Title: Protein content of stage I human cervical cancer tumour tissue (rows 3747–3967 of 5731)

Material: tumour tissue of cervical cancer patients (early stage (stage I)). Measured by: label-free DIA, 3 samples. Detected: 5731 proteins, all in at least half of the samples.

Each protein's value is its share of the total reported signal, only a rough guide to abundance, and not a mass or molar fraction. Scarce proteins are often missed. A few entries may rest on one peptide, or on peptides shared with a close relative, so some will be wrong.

3747. COMMD2 – COMM domain-containing protein 2; 19 ppm
3748. ARL2BP – ADP-ribosylation factor-like protein 2-binding protein; 19 ppm
3749. TRIP10 – Cdc42-interacting protein 4; 19 ppm
3750. CAMK2G – Calcium/calmodulin-dependent protein kinase type II subunit gamma; 19 ppm
3751. CRYBG1 – Beta/gamma crystallin domain-containing protein 1; 19 ppm, seen in 2 of 3
3752. PACS1 – Phosphofurin acidic cluster sorting protein 1; 19 ppm
3753. BAIAP2L1 – BAR/IMD domain-containing adapter protein 2-like 1; 19 ppm, seen in 2 of 3
3754. XRCC1 – DNA repair protein XRCC1; 19 ppm
3755. DHODH – Dihydroorotate dehydrogenase (quinone), mitochondrial; 19 ppm, seen in 2 of 3
3756. ADNP – Activity-dependent neuroprotector homeobox protein; 19 ppm
3757. GBA1 – Lysosomal acid glucosylceramidase; 19 ppm
3758. PTPRK – Receptor-type tyrosine-protein phosphatase kappa; 19 ppm
3759. PMPCA – Mitochondrial-processing peptidase subunit alpha; 19 ppm
3760. NUDT9 – ADP-ribose pyrophosphatase, mitochondrial; 19 ppm
3761. CDK18 – Cyclin-dependent kinase 18; 19 ppm, seen in 2 of 3
3762. PPWD1 – Peptidylprolyl isomerase domain and WD repeat-containing protein 1; 19 ppm
3763. MIER1 – Mesoderm induction early response protein 1; 19 ppm, seen in 2 of 3
3764. GATAD2A – Transcriptional repressor p66-alpha; 19 ppm
3765. TRIM16 – Tripartite motif-containing protein 16; 19 ppm
3766. PDZD11 – PDZ domain-containing protein 11; 19 ppm
3767. MAPKAPK2 – MAP kinase-activated protein kinase 2; 19 ppm
3768. STEAP3 – Metalloreductase STEAP3; 19 ppm
3769. DENND2B – DENN domain-containing protein 2B; 19 ppm, seen in 2 of 3
3770. CLIP1 – CAP-Gly domain-containing linker protein 1; 19 ppm
3771. ESRP2 – Epithelial splicing regulatory protein 2; 19 ppm
3772. SUSD2 – Sushi domain-containing protein 2; 19 ppm
3773. NUDCD3 – NudC domain-containing protein 3; 19 ppm
3774. ZNF148 – Zinc finger protein 148; 19 ppm
3775. NDE1 – Nuclear distribution protein nudE homolog 1; 19 ppm
3776. PPP1R11 – E3 ubiquitin-protein ligase PPP1R11; 19 ppm
3777. LAMA3 – Laminin subunit alpha-3; 19 ppm
3778. TMBIM6 – Bax inhibitor 1; 19 ppm
3779. LIG1 – DNA ligase 1; 19 ppm
3780. RAB4B – Ras-related protein Rab-4B; 19 ppm
3781. TBC1D5 – TBC1 domain family member 5; 19 ppm
3782. CDK5 – Cyclin-dependent kinase 5; 19 ppm
3783. GTF3C2 – General transcription factor 3C polypeptide 2; 19 ppm
3784. ZNF330 – Zinc finger protein 330; 19 ppm, seen in 2 of 3
3785. MEMO1 – Protein MEMO1; 19 ppm
3786. CYP51A1 – Lanosterol 14-alpha demethylase; 19 ppm
3787. COG2 – Conserved oligomeric Golgi complex subunit 2; 19 ppm
3788. NSMCE1 – Non-structural maintenance of chromosomes element 1 homolog; 19 ppm, seen in 2 of 3
3789. CTBS – Di-N-acetylchitobiase; 19 ppm
3790. GAK – Cyclin-G-associated kinase; 19 ppm
3791. SNX6 – Sorting nexin-6; 19 ppm
3792. PPP2R5E – Serine/threonine-protein phosphatase 2A 56 kDa regulatory subunit epsilon isoform; 19 ppm
3793. ENSG00000211593; 18 ppm, seen in 2 of 3
3794. PDLIM2 – PDZ and LIM domain protein 2; 18 ppm
3795. LTBP1 – Latent-transforming growth factor beta-binding protein 1; 18 ppm
3796. UHRF1 – E3 ubiquitin-protein ligase UHRF1; 18 ppm, seen in 2 of 3
3797. PTGR3 – Prostaglandin reductase 3; 18 ppm, seen in 2 of 3
3798. ABLIM1 – Actin-binding LIM protein 1; 18 ppm
3799. CHMP4A – Charged multivesicular body protein 4a; 18 ppm
3800. CAPNS2 – Calpain small subunit 2; 18 ppm
3801. BPGM – Bisphosphoglycerate mutase; 18 ppm
3802. NUDT19 – Acyl-coenzyme A diphosphatase NUDT19; 18 ppm, seen in 2 of 3
3803. CDK7 – Cyclin-dependent kinase 7; 18 ppm
3804. MLST8 – Target of rapamycin complex subunit LST8; 18 ppm
3805. IL1RAP – Interleukin-1 receptor accessory protein; 18 ppm, seen in 2 of 3
3806. SMAD4 – Mothers against decapentaplegic homolog 4; 18 ppm
3807. INTS10 – Integrator complex subunit 10; 18 ppm
3808. TANC1 – Protein TANC1; 18 ppm
3809. MPC2 – Mitochondrial pyruvate carrier 2; 18 ppm
3810. PARN – Poly(A)-specific ribonuclease PARN; 18 ppm
3811. GABPA – GA-binding protein alpha chain; 18 ppm
3812. IFIT5 – Interferon-induced protein with tetratricopeptide repeats 5; 18 ppm
3813. TMTC3 – Protein O-mannosyl-transferase TMTC3; 18 ppm
3814. STARD5 – StAR-related lipid transfer protein 5; 18 ppm
3815. MCEE – Methylmalonyl-CoA epimerase, mitochondrial; 18 ppm
3816. STAT5A – Signal transducer and activator of transcription 5A; 18 ppm
3817. MRPS30 – Large ribosomal subunit protein mL65; 18 ppm
3818. GOLM2 – Protein GOLM2; 18 ppm
3819. CCZ1B/CCZ1 – Vacuolar fusion protein CCZ1 homolog B; 18 ppm
3820. ARAF – Serine/threonine-protein kinase A-Raf; 18 ppm
3821. AMPD2 – AMP deaminase 2; 18 ppm
3822. NEMF – Ribosome quality control complex subunit NEMF; 18 ppm, seen in 2 of 3
3823. DOHH – Deoxyhypusine hydroxylase; 18 ppm
3824. POLR2I – DNA-directed RNA polymerase II subunit RPB9; 18 ppm
3825. SLC16A1 – Monocarboxylate transporter 1; 18 ppm
3826. IGFALS – Insulin-like growth factor-binding protein complex acid labile subunit; 18 ppm
3827. MED14 – Mediator of RNA polymerase II transcription subunit 14; 18 ppm, seen in 2 of 3
3828. ARL6IP6 – ADP-ribosylation factor-like protein 6-interacting protein 6; 18 ppm
3829. NT5C – 5'(3')-deoxyribonucleotidase, cytosolic type; 18 ppm
3830. MPZL1 – Myelin protein zero-like protein 1; 18 ppm
3831. SEMA5B – Semaphorin-5B; 18 ppm
3832. PRMT3 – Protein arginine N-methyltransferase 3; 18 ppm, seen in 2 of 3
3833. ILKAP – Integrin-linked kinase-associated serine/threonine phosphatase 2C; 18 ppm
3834. IL4I1 – L-amino-acid oxidase; 18 ppm
3835. SPAG9 – C-Jun-amino-terminal kinase-interacting protein 4; 18 ppm
3836. SKIC2 – Superkiller complex protein 2; 18 ppm
3837. RNASE2 – Non-secretory ribonuclease; 18 ppm, seen in 2 of 3
3838. LSM14A – Protein LSM14 homolog A; 18 ppm, seen in 2 of 3
3839. MYO5A – Unconventional myosin-Va; 18 ppm, seen in 2 of 3
3840. CWC27 – Spliceosome-associated protein CWC27 homolog; 18 ppm, seen in 2 of 3
3841. GLS – Glutaminase kidney isoform, mitochondrial; 18 ppm
3842. EML3 – Echinoderm microtubule-associated protein-like 3; 18 ppm
3843. PPP4R3A – Serine/threonine-protein phosphatase 4 regulatory subunit 3A; 18 ppm
3844. NAT10 – RNA cytidine acetyltransferase; 18 ppm
3845. YIPF5 – Protein YIPF5; 18 ppm
3846. EFHD1 – EF-hand domain-containing protein D1; 18 ppm
3847. TACO1 – Translational activator of cytochrome c oxidase 1; 18 ppm
3848. ACAP1 – Arf-GAP with coiled-coil, ANK repeat and PH domain-containing protein 1; 18 ppm, seen in 2 of 3
3849. BAG1 – BAG family molecular chaperone regulator 1; 18 ppm
3850. SCRN2 – Secernin-2; 18 ppm, seen in 2 of 3
3851. VAC14 – Protein VAC14 homolog; 18 ppm
3852. TRAFD1 – TRAF-type zinc finger domain-containing protein 1; 18 ppm
3853. XPO4 – Exportin-4; 18 ppm
3854. TRAPPC5 – Trafficking protein particle complex subunit 5; 18 ppm
3855. SUDS3 – Sin3 histone deacetylase corepressor complex component SDS3; 18 ppm
3856. PSMG2 – Proteasome assembly chaperone 2; 18 ppm
3857. TBC1D23 – TBC1 domain family member 23; 18 ppm
3858. HVCN1 – Voltage-gated hydrogen channel 1; 18 ppm
3859. DPY19L1 – Protein C-mannosyl-transferase DPY19L1; 18 ppm
3860. MCMBP – Mini-chromosome maintenance complex-binding protein; 18 ppm
3861. PNKP – Bifunctional polynucleotide phosphatase/kinase; 18 ppm
3862. ARHGAP25 – Rho GTPase-activating protein 25; 18 ppm
3863. CASP3 – Caspase-3; 18 ppm
3864. NTMT1 – N-terminal Xaa-Pro-Lys N-methyltransferase 1; 18 ppm
3865. FBXO7 – F-box only protein 7; 18 ppm
3866. RDH10 – Retinol dehydrogenase 10; 18 ppm
3867. MARCKSL1 – MARCKS-related protein; 18 ppm
3868. ENSG00000166278; 18 ppm
3869. SPRYD4 – SPRY domain-containing protein 4; 18 ppm
3870. CDS2 – Phosphatidate cytidylyltransferase 2; 18 ppm
3871. DCAF8 – DDB1- and CUL4-associated factor 8; 18 ppm
3872. PXDN – Peroxidasin homolog; 18 ppm
3873. TXNL4A – Thioredoxin-like protein 4A; 18 ppm
3874. CCDC22 – Coiled-coil domain-containing protein 22; 18 ppm
3875. ALG5 – Dolichyl-phosphate beta-glucosyltransferase; 18 ppm
3876. GPN1 – GPN-loop GTPase 1; 18 ppm
3877. TRADD – Tumor necrosis factor receptor type 1-associated DEATH domain protein; 18 ppm
3878. ENDOG – Endonuclease G, mitochondrial; 18 ppm
3879. HECTD3 – E3 ubiquitin-protein ligase HECTD3; 18 ppm
3880. RBM47 – RNA-binding protein 47; 18 ppm
3881. CNOT10 – CCR4-NOT transcription complex subunit 10; 18 ppm, seen in 2 of 3
3882. SETD7 – Histone-lysine N-methyltransferase SETD7; 18 ppm, seen in 2 of 3
3883. CDC42EP5 – Cdc42 effector protein 5; 18 ppm, seen in 2 of 3
3884. YTHDC2 – 3'-5' RNA helicase YTHDC2; 18 ppm, seen in 2 of 3
3885. GSK3B – Glycogen synthase kinase-3 beta; 18 ppm
3886. PPP1R8 – Nuclear inhibitor of protein phosphatase 1; 18 ppm
3887. CAV2 – Caveolin-2; 18 ppm
3888. DHCR7 – 7-dehydrocholesterol reductase; 18 ppm
3889. COG6 – Conserved oligomeric Golgi complex subunit 6; 18 ppm
3890. ATP6AP1 – V-type proton ATPase subunit S1; 18 ppm
3891. RHOT2 – Mitochondrial Rho GTPase 2; 18 ppm
3892. GET4 – Golgi to ER traffic protein 4 homolog; 18 ppm
3893. WDR12 – Ribosome biogenesis protein WDR12; 17 ppm
3894. KNOP1 – Lysine-rich nucleolar protein 1; 17 ppm, seen in 2 of 3
3895. TMEM97 – Sigma intracellular receptor 2; 17 ppm
3896. OTUD6B – Deubiquitinase OTUD6B; 17 ppm, seen in 2 of 3
3897. LTN1 – E3 ubiquitin-protein ligase listerin; 17 ppm
3898. VPS35L – VPS35 endosomal protein-sorting factor-like; 17 ppm
3899. UAP1L1 – UDP-N-acetylhexosamine pyrophosphorylase-like protein 1; 17 ppm
3900. MRPL18 – Large ribosomal subunit protein uL18m; 17 ppm
3901. SOX15 – Transcription factor SOX-15; 17 ppm, seen in 2 of 3
3902. PIP4P1 – Type 1 phosphatidylinositol 4,5-bisphosphate 4-phosphatase; 17 ppm
3903. UBE2C – Ubiquitin-conjugating enzyme E2 C; 17 ppm, seen in 2 of 3
3904. ASCC1 – Activating signal cointegrator 1 complex subunit 1; 17 ppm
3905. TRAPPC2/TRAPPC2B – Trafficking protein particle complex subunit 2; 17 ppm
3906. DNAJC10 – DnaJ homolog subfamily C member 10; 17 ppm
3907. CD58 – Lymphocyte function-associated antigen 3; 17 ppm, seen in 2 of 3
3908. ITGB5 – Integrin beta-5; 17 ppm
3909. MSMO1 – Methylsterol monooxygenase 1; 17 ppm, seen in 2 of 3
3910. IRGQ – Immunity-related GTPase family Q protein; 17 ppm
3911. KIF4A – Chromosome-associated kinesin KIF4A; 17 ppm, seen in 2 of 3
3912. CCNT2 – Cyclin-T2; 17 ppm, seen in 2 of 3
3913. EPHB3 – Ephrin type-B receptor 3; 17 ppm
3914. IKBKB – Inhibitor of nuclear factor kappa-B kinase subunit beta; 17 ppm
3915. CWC15 – Spliceosome-associated protein CWC15 homolog; 17 ppm
3916. RNF20 – E3 ubiquitin-protein ligase BRE1A; 17 ppm
3917. POLD2 – DNA polymerase delta subunit 2; 17 ppm
3918. SLC39A11 – Zinc transporter ZIP11; 17 ppm
3919. YLPM1 – YLP motif-containing protein 1; 17 ppm
3920. ORMDL3 – ORM1-like protein 3; 17 ppm
3921. ZPR1 – Zinc finger protein ZPR1; 17 ppm
3922. FAM50A – Protein FAM50A; 17 ppm
3923. THOC1 – THO complex subunit 1; 17 ppm
3924. TRIM38 – E3 ubiquitin-protein ligase TRIM38; 17 ppm, seen in 2 of 3
3925. TRIM32 – E3 ubiquitin-protein ligase TRIM32; 17 ppm
3926. CTHRC1 – Collagen triple helix repeat-containing protein 1; 17 ppm, seen in 2 of 3
3927. UNC119B – Protein unc-119 homolog B; 17 ppm
3928. BAZ2A – Bromodomain adjacent to zinc finger domain protein 2A; 17 ppm, seen in 2 of 3
3929. QRICH1 – Transcriptional regulator QRICH1; 17 ppm
3930. ATP2A3 – Sarcoplasmic/endoplasmic reticulum calcium ATPase 3; 17 ppm, seen in 2 of 3
3931. BST1 – ADP-ribosyl cyclase/cyclic ADP-ribose hydrolase 2; 17 ppm
3932. BCAR1 – Breast cancer anti-estrogen resistance protein 1; 17 ppm
3933. RTKN – Rhotekin; 17 ppm, seen in 2 of 3
3934. NDUFAF3 – NADH dehydrogenase [ubiquinone] 1 alpha subcomplex assembly factor 3; 17 ppm
3935. SCIN – Scinderin; 17 ppm
3936. OSBPL9 – Oxysterol-binding protein-related protein 9; 17 ppm
3937. IGSF3 – Immunoglobulin superfamily member 3; 17 ppm, seen in 2 of 3
3938. POLR2G – DNA-directed RNA polymerase II subunit RPB7; 17 ppm
3939. ILVBL – 2-hydroxyacyl-CoA lyase 2; 17 ppm
3940. AFDN – Afadin; 17 ppm
3941. COPS7B – COP9 signalosome complex subunit 7b; 17 ppm
3942. PMF1 – Polyamine-modulated factor 1; 17 ppm
3943. TOMM34 – Mitochondrial import receptor subunit TOM34; 17 ppm
3944. IGF2R – Cation-independent mannose-6-phosphate receptor; 17 ppm
3945. HSD17B11 – Estradiol 17-beta-dehydrogenase 11; 17 ppm
3946. NFYB – Nuclear transcription factor Y subunit beta; 17 ppm
3947. FN3K – Fructosamine-3-kinase; 17 ppm
3948. CHMP2A – Charged multivesicular body protein 2a; 17 ppm
3949. AGR3 – Anterior gradient protein 3; 17 ppm, seen in 2 of 3
3950. DCAF13 – DDB1- and CUL4-associated factor 13; 17 ppm, seen in 2 of 3
3951. TOR1B – Torsin-1B; 17 ppm
3952. IPO4 – Importin-4; 17 ppm
3953. ATP6AP2 – Renin receptor; 17 ppm
3954. APOBR – Apolipoprotein B receptor; 17 ppm
3955. AUH – Methylglutaconyl-CoA hydratase, mitochondrial; 17 ppm
3956. OS9 – Protein OS-9; 17 ppm
3957. CKAP5 – Cytoskeleton-associated protein 5; 17 ppm
3958. BIN2 – Bridging integrator 2; 17 ppm
3959. TIMM17B – Mitochondrial import inner membrane translocase subunit Tim17-B; 17 ppm, seen in 2 of 3
3960. NPC1 – NPC intracellular cholesterol transporter 1; 17 ppm
3961. ABCB6 – ATP-binding cassette sub-family B member 6; 17 ppm
3962. ENSG00000206418; 17 ppm
3963. PKN2 – Serine/threonine-protein kinase N2; 17 ppm
3964. SYVN1 – E3 ubiquitin-protein ligase synoviolin; 17 ppm
3965. STRA6 – Receptor for retinol uptake STRA6; 17 ppm, seen in 2 of 3
3966. CHAF1B – Chromatin assembly factor 1 subunit B; 17 ppm, seen in 2 of 3
3967. CPSF3 – Cleavage and polyadenylation specificity factor subunit 3; 17 ppm